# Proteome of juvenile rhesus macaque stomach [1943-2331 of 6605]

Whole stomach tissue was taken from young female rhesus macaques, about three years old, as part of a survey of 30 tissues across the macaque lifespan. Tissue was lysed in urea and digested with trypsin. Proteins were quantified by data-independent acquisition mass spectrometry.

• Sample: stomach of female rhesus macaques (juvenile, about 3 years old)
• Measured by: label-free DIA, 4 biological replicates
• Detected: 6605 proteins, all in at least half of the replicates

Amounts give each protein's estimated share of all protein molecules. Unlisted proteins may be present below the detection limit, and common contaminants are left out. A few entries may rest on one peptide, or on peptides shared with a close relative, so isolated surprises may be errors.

gene or accession	description	amount (ppm)
EGK_12823	Ubiquinone biosynthesis protein	25
A0A1D5QKS3		25
PURB	Purine rich element binding protein B	25
MTAP	S-methyl-5'-thioadenosine phosphorylase	25
A0A1D5R483		25
MYO18A	Unconventional myosin-XVIIIa	25
STARD10	StAR related lipid transfer domain containing 10	25
A0A1D5QC65		25
GMIP	GEM interacting protein	25
LZIC	Protein LZIC	25
KTN1	Kinectin isoform a	25
PTGS1	Prostaglandin G/H synthase 1	25
MOCS2	Molybdopterin synthase sulfur carrier subunit	25
GMPS	GMP synthase [glutamine-hydrolyzing]	25
CNN3	Calponin	25
PTGR2	Prostaglandin reductase 2	25
SLK	non-specific serine/threonine protein kinase	25
CTSH	Pro-cathepsin H	25
EGK_09520	Gamma-soluble NSF attachment protein	25
ARPC1B	Actin-related protein 2/3 complex subunit	25
F6Z4W6		25
PSMD12	26S proteasome non-ATPase regulatory subunit 12	25
WFS1	Wolframin	25
WDR91	WD repeat-containing protein 91	25
LOC706480	Nucleosome assembly protein 1-like 1	25
CBX3	Chromobox 3	25
LXN	Latexin	25
OVGP1	Methylosome protein WDR77	25
RAB21	Ras-related protein Rab-21	25
F6QDA6		25
NAA15	N-alpha-acetyltransferase 15, NatA auxiliary subunit	25
A0A1D5QG31		25
A0A1D5Q1H1		25
TSN	Translin	25
FRY	FRY microtubule binding protein	25
RNF126	E3 ubiquitin-protein ligase RNF126	25
F6W271		25
EPS8L2	Epidermal growth factor receptor kinase substrate 8-like protein 2	24
CSDE1	Cold shock domain-containing protein E1	24
BRK1	Protein BRICK1	24
HGS	Hepatocyte growth factor-regulated tyrosine kinase substrate	24
GART	Trifunctional purine biosynthetic protein adenosine-3	24
F7DWN8	Isochorismatase domain containing 2	24
PLXNB2	Plexin-B2	24
C4BPA	C4b-binding protein alpha chain	24
A0A1D5QAC7		24
PRXL2A	Peroxiredoxin-like 2A	24
EIF5B	Eukaryotic translation initiation factor 5B	24
A0A1D5RL49		24
CEACAM5	Carcinoembryonic antigen-related cell adhesion molecule 5	24
GCDH	Glutaryl-CoA dehydrogenase, mitochondrial	24
ABCE1	ATP-binding cassette sub-family E member 1	24
H9H423		24
TMED4	Transmembrane emp24 domain-containing protein 4	24
F6ZWZ7		24
F7A7F7		24
MTA2	Metastasis associated 1 family member 2	24
CYGB	Cytoglobin	24
EIF3M	Eukaryotic translation initiation factor 3 subunit M	24
A0A1D5Q3G2		24
CSK	Tyrosine-protein kinase	24
EMC6	ER membrane protein complex subunit 6	24
F7CM14		24
A0A1D5QLH9		24
CD38	ADP-ribosyl cyclase/cyclic ADP-ribose hydrolase 1	24
USP9X	ubiquitinyl hydrolase 1	24
HMGB3	High mobility group protein B3	24
CLEC16A	C-type lectin domain containing 16A	24
DNAJA1	DnaJ homolog subfamily A member 1	24
YKT6	Synaptobrevin homolog YKT6	24
A0A1D5QXN2		24
EGK_04134	formyltetrahydrofolate dehydrogenase	24
A0A0H4LFN4	Immunglobulin light chain variable region	24
SMU1	WD40 repeat-containing protein SMU1	24
F6XVV5		24
A0A1D5Q150		24
A0A1D5RAG9		24
AP1M1	AP-1 complex subunit mu-1	24
ACOT9	Acyl-CoA thioesterase 9	24
EIF2S2	Eukaryotic translation initiation factor 2 subunit 2	24
A0A1D5RGV4		24
ARHGAP4	Rho GTPase activating protein 4	24
A0A1D5Q4Y0		24
ITIH1	Inter-alpha-trypsin inhibitor heavy chain H1	24
CRKL	Crk-like protein	24
IGF2R	Cation-independent mannose-6-phosphate receptor	24
A0A0H4LVF2	Immunglobulin light chain variable region	24
DPY30	Protein dpy-30 homolog	24
A0A1D5QSP7		24
A0A0H4LVG0	Immunglobulin light chain variable region	24
TSPAN13	Tetraspanin-13	24
F7H802		23
GCLC	Glutamate--cysteine ligase	23
RAB25	Ras-related protein Rab-25	23
ADISSP	Adipose-secreted signaling protein	23
NCKAP1L	NCK associated protein 1 like	23
TNIP3	TNFAIP3 interacting protein 3	23
F7HKR1		23
TCERG1	Transcription elongation regulator 1	23
F6TG20		23
SEC23A	Protein transport protein SEC23	23
IMPDH2	Inosine-5'-monophosphate dehydrogenase	23
C14H11orf54	Mediator complex subunit 17	23
NCAM1	Neural cell adhesion molecule 1	23
HEBP1	Heme-binding protein 1	23
H9ENV5		23
A0A1D5RGD0		23
NUDT21	Cleavage and polyadenylation specificity factor subunit 5	23
A0A1D5QMC0		23
NT5C	5', 3'-nucleotidase, cytosolic	23
HOOK1	Hook microtubule tethering protein 1	23
CFDP1	Craniofacial development protein 1	23
ACOT7	palmitoyl-CoA hydrolase	23
EGK_19348	Epiplakin	23
MRPL19	Large ribosomal subunit protein bL19m	23
NIT1	Deaminated glutathione amidase	23
CDA	Cytidine deaminase	23
ACOT13	Acyl-coenzyme A thioesterase 13	23
ITGB4	Integrin beta	23
F1D886	Anti-quaternary epitope monoclonal antibody heavy chain	23
A0A1D5Q9I3		23
DTD1	D-aminoacyl-tRNA deacylase	23
F6QBD9		23
F7HQL2		23
A0A1D5QVR9		23
A0A1D5QK09		23
NHSL2	NHS like 2	23
ALDH18A1	Delta-1-pyrroline-5-carboxylate synthase	23
PDLIM7	PDZ and LIM domain protein 7	23
LOC706971	Caspase-1	23
RPS6KA3	Ribosomal protein S6 kinase	23
UCHL5	ubiquitinyl hydrolase 1	23
EGK_21273	Ig-like domain-containing protein	23
PTPN11	Tyrosine-protein phosphatase non-receptor type	23
LEMD2	LEM domain-containing protein 2	23
EGK_10595	ADF-H domain-containing protein	23
EGK_10807	SUMO-activating enzyme subunit 1	23
EGK_05431	U3 small nucleolar ribonucleoprotein protein MPP10	23
ZADH2	15-oxoprostaglandin 13-reductase	23
GNAO1	Guanine nucleotide-binding protein G(o) subunit alpha	23
ATP6V1G1	V-type proton ATPase subunit G	23
USP14	Ubiquitin carboxyl-terminal hydrolase	23
APPL1	DCC-interacting protein 13-alpha	23
F7FA51		22
GNG7	Guanine nucleotide-binding protein subunit gamma	22
A0A1D5QQ54		22
FAM98A	Family with sequence similarity 98 member A	22
CD63	Tetraspanin	22
F6RUW5		22
KCTD14	Potassium channel tetramerization domain containing 14	22
EPS15L1	Epidermal growth factor receptor substrate 15-like 1	22
EMILIN2	EMILIN-2	22
OPLAH	5-oxoprolinase	22
TINAGL1	Tubulointerstitial nephritis antigen-like isoform 1	22
KPNA3	Importin subunit alpha	22
HTRA2	Serine protease HTRA2, mitochondrial	22
DTNA	Dystrobrevin	22
VWF	von Willebrand factor	22
PSMC6	26S proteasome regulatory subunit 10B	22
PIP4K2C	Phosphatidylinositol 5-phosphate 4-kinase type-2 gamma	22
SNAP23	Synaptosomal-associated protein	22
TOMM40	Mitochondrial import receptor subunit TOM40 homolog	22
ABHD16A	Phosphatidylserine lipase ABHD16A	22
SACM1L	Phosphatidylinositol-3-phosphatase SAC1	22
SNTB2	Beta-2-syntrophin	22
HNMT	Histamine N-methyltransferase	22
NCSTN	Nicastrin	22
SLC44A1	Choline transporter-like protein	22
LSM12	LSM12 homolog	22
F6SI61		22
U2AF1	U2 small nuclear RNA auxiliary factor 1	22
CTBP1	C-terminal-binding protein 1	22
SLC22A18	Solute carrier family 22 member 18	22
ATP6V1E1	ATPase H+ transporting V1 subunit E1	22
PRKAR1A	cAMP-dependent protein kinase type I-alpha regulatory subunit	22
SCAMP3	Secretory carrier-associated membrane protein	22
A0A1D5Q7E8		22
EGK_03165	Tetratricopeptide repeat protein 38	22
A0A1D5R3L5		22
CPSF6	Cleavage and polyadenylation specificity factor subunit 6	22
COASY	Bifunctional coenzyme A synthase	22
A0A1D5QGZ9		22
YBX3	Y-box binding protein 3	22
UROD	Uroporphyrinogen decarboxylase	22
KRT7	Keratin, type II cytoskeletal 7	22
RCN1	Reticulocalbin-1	22
H1-10	H1.10 linker histone	22
EGK_18009	Protein arginine N-methyltransferase 5	22
EGK_05273	Echinoderm microtubule-associated protein-like 4	22
EGK_09408	Multidrug resistance-associated protein 4	22
ND6	NADH-ubiquinone oxidoreductase chain 6	22
STAT3	Signal transducer and activator of transcription	22
GFM1	Elongation factor G, mitochondrial	22
F7GSE6		22
GRHPR	Glyoxylate reductase/hydroxypyruvate reductase	22
PIPOX	Peroxisomal sarcosine oxidase	22
CABIN1	Calcineurin binding protein 1	21
EGK_21347	Ig-like domain-containing protein	21
F6V585		21
CCAR1	Cell division cycle and apoptosis regulator protein 1	21
EGK_07119	Isobutyryl-CoA dehydrogenase, mitochondrial	21
PHPT1	14 kDa phosphohistidine phosphatase	21
DRG2	Developmentally-regulated GTP-binding protein 2	21
WASF2	Wiskott-Aldrich syndrome protein family member	21
F6S219		21
PACSIN3	Protein kinase C and casein kinase substrate in neurons 3	21
RAB6B	Ras-related protein Rab-6B	21
CUL3	Cullin-3	21
NUDT5	ADP-sugar pyrophosphatase	21
MRPS36	28S ribosomal protein S36, mitochondrial	21
RAB4A	Ras-related protein Rab-4	21
PSIP1	PC4 and SFRS1-interacting protein	21
EPHA7	Ephrin type-A receptor 7	21
A0A1D5QKM8		21
L1CAM	Neural cell adhesion molecule L1	21
RUFY1	RUN and FYVE domain-containing protein 1	21
A0A1D5Q656		21
F7H4L0		21
EGK_21557	Ig-like domain-containing protein	21
A0A1D5RD07		21
CD46	Membrane cofactor protein	21
SRP72	Signal recognition particle 72	21
EPS15	Epidermal growth factor receptor pathway substrate 15	21
EMC1	ER membrane protein complex subunit 1	21
ABI2	Abl interactor 2	21
M6PR	Cation-dependent mannose-6-phosphate receptor	21
DERL2	Derlin	21
NAE1	NEDD8-activating enzyme E1 regulatory subunit	21
EHHADH	Peroxisomal bifunctional enzyme	21
STAT6	Signal transducer and activator of transcription	21
C14orf101	Transmembrane protein 260	21
ALG5	Dolichyl-phosphate beta-glucosyltransferase	21
FAM186B	Family with sequence similarity 186 member B	21
TBL2	Transducin beta like 2	21
A0A1D5QWE7		21
TRIM25	E3 ubiquitin/ISG15 ligase TRIM25	21
SSPN	Sarcospan	21
RAP2B	Ras-related protein Rap-2	21
A0A1D5R7B1		21
A0A1D5RL54		21
G7NGU1		21
SNTA1	Alpha-1-syntrophin	21
EGK_13993	Immediate early response 3-interacting protein 1	21
SEC63	Translocation protein SEC63 homolog	21
TMEM160	Transmembrane protein 160	21
EGK_10731	Basal cell adhesion molecule	21
F7HEQ3		21
SRRM1	Serine and arginine repetitive matrix 1	20
NIBAN2	Protein Niban 2	20
FUT8	Alpha-(1,6)-fucosyltransferase	20
A0A1D5RAQ9		20
EGK_06509	Olfactomedin-like protein 1	20
F7HTP1		20
EPN1	Epsin 1	20
RNPEP	Aminopeptidase B	20
MPZL1	Myelin protein zero like 1	20
TARDBP	TAR DNA-binding protein 43	20
F6RPS6		20
PARP4	Poly [ADP-ribose] polymerase	20
F7HRI3		20
HMGCS1	Hydroxymethylglutaryl-CoA synthase	20
A0A1D5RB04		20
CA1	Carbonic anhydrase	20
UBA6	Ubiquitin-like modifier-activating enzyme 6	20
HMGA1	High mobility group protein HMG-I/HMG-Y	20
EIF3H	Eukaryotic translation initiation factor 3 subunit H	20
F7AS65		20
SNX18	Sorting nexin 18	20
GBE1	1,4-alpha-glucan-branching enzyme	20
EGK_17166	Clathrin light chain	20
EGK_06736	Synaptotagmin-like protein 2	20
KNG1	Kininogen 1	20
SRRM2	Serine/arginine repetitive matrix 2	20
NUCB1	Nucleobindin-1	20
F7ALX8		20
CARM1	Histone-arginine methyltransferase CARM1	20
SDC4	Syndecan	20
CPD	Carboxypeptidase D	20
A0A1D5RJA3		20
LGALS3BP	Galectin-3-binding protein	20
EGK_17842	Protein unc-45 homolog A	20
MECP2	Methyl-CpG-binding protein 2	20
LAMTOR1	Ragulator complex protein LAMTOR1	20
F1D888	Anti-quaternary epitope monoclonal antibody light chain	20
RALA	small monomeric GTPase	20
SARNP	SAP domain-containing ribonucleoprotein	20
A0A1D5QXQ0		20
POLR2H	DNA-directed RNA polymerases I, II, and III subunit RPABC3	20
FAM98B	Family with sequence similarity 98 member B	20
CLDN18	Claudin-18	20
C1orf163	Cytochrome c oxidase assembly factor 7	20
WIPF1	WAS/WASL interacting protein family member 1	20
FAM114A1	Family with sequence similarity 114 member A1	20
F7AS16		20
BOLA2	BolA-like protein 2	20
TMED1	Transmembrane p24 trafficking protein 1	20
SNTB1	Beta-1-syntrophin	20
F6QAL8		20
TMX1	Thioredoxin-related transmembrane protein 1	20
MRPS34	28S ribosomal protein S34, mitochondrial	20
PDPR	Pyruvate dehydrogenase phosphatase regulatory subunit, mitochondrial	20
LOC114677048	trypsin	20
SLC39A11	Zinc transporter ZIP11	20
DYNC1I2	Cytoplasmic dynein 1 intermediate chain 2	20
EGK_06982	NLR family member X1	20
SMAP1	Succinate dehydrogenase complex assembly factor 4	20
PBXIP1	Pre-B-cell leukemia transcription factor-interacting protein 1	20
CSNK2B	Casein kinase II subunit beta	20
F6VB85		20
A0A1D5R848		20
NUP188	Nucleoporin NUP188	20
TRAPPC3	Trafficking protein particle complex subunit	20
EWSR1	RNA-binding protein EWS	20
F6R5H2		20
RTN4IP1	NAD(P)H oxidoreductase RTN4IP1, mitochondrial	20
YIPF5	Protein YIPF	20
GNAI1	Guanine nucleotide-binding protein G(i) subunit alpha-1	20
A0A1D5QF29		20
CTSS	Cathepsin K	20
USE1	Vesicle transport protein USE1	20
ECPAS	Proteasome adapter and scaffold protein ECM29	20
PTPRC	Receptor-type tyrosine-protein phosphatase C	20
EGK_06926	Apolipoprotein A-IV	20
G7N9A1		20
CDK5RAP3	CDK5 regulatory subunit-associated protein 3	20
A0A1D5R940	Ig-like domain-containing protein	20
DHRS7	Dehydrogenase/reductase SDR family member 7	20
UTRN	Utrophin	20
TSG101	Tumor susceptibility 101	19
A0A1D5Q761		19
F6YNU9		19
A0A1D5QVT3		19
MRPS28	Mitochondrial ribosomal protein S28	19
EGK_14008	Mitochondrial-processing peptidase subunit beta	19
CARS2	Probable cysteine--tRNA ligase, mitochondrial	19
SMDT1	Essential MCU regulator, mitochondrial	19
PSMD7	26S proteasome non-ATPase regulatory subunit 7	19
ACTL6A	Actin-like protein 6A	19
A0A1D5QH55		19
ACSL3	long-chain-fatty-acid--CoA ligase	19
A0A1D5RDC1		19
CSPG4	Chondroitin sulfate proteoglycan 4	19
ICE1	Interactor of little elongation complex ELL subunit 1	19
SMC1A	Structural maintenance of chromosomes protein	19
RABIF	Guanine nucleotide exchange factor MSS4	19
A0A1D5RJI4		19
CTNNBL1	Beta-catenin-like protein 1	19
LOC711690	Prostaglandin reductase 1	19
SEC62	Translocation protein SEC62	19
H9H523	Ig-like domain-containing protein	19
EGK_18389	Acylphosphatase	19
F6TLR3		19
ITGA3	Integrin subunit alpha 3	19
NDUFB5	NADH dehydrogenase [ubiquinone] 1 beta subcomplex subunit 5, mitochondrial	19
TOMM5	Mitochondrial import receptor subunit TOM5 homolog isoform 1	19
F6T360		19
EGK_05904	Large ribosomal subunit protein bL21m	19
PPP4C	Serine/threonine-protein phosphatase	19
RAP1GDS1	Rap1 GTPase-GDP dissociation stimulator 1	19
F7G3M3		19
ORMDL1	ORM1-like protein	19
F6TW34	Conserved oligomeric Golgi complex subunit 8	19
A0A1D5RCT4		19
TP53I3	Quinone oxidoreductase PIG3 isoform 1	19
MYO3B	non-specific serine/threonine protein kinase	19
A0A1D5QKG1		19
LHPP	Phospholysine phosphohistidine inorganic pyrophosphate phosphatase	19
POLR2A	DNA-directed RNA polymerase subunit	19
EGK_08613	Carbonic anhydrase	19
DDX46	Probable ATP-dependent RNA helicase DDX46	19
CRIP2	Cysteine-rich protein 2	19
DTYMK	Thymidylate kinase	19
EGK_02619	Heat shock protein family A (Hsp70) member 12B	19
MBL1	Mannose-binding protein C	19
EGK_00555	ADP-ribosylhydrolase ARH3	19
A0A1D5QHI0		19
A0A0H4LFP0	Immunglobulin light chain variable region	19
ALPL	Alkaline phosphatase	19
CPT2	Carnitine O-palmitoyltransferase 2, mitochondrial	19
EGK_19911	Retinol-binding protein 4	19
ITPR3	Inositol 1,4,5-trisphosphate receptor	19
A0A1D5Q4K0		19
F7GLR3		19
EGK_04008	CCHC-type domain-containing protein	19
A0A1D5RAN0		19
F12	Coagulation factor XII	19
A0A1D5QUF4		19
UBE2Z	Ubiquitin-conjugating enzyme E2 Z	19
TF	Serotransferrin	19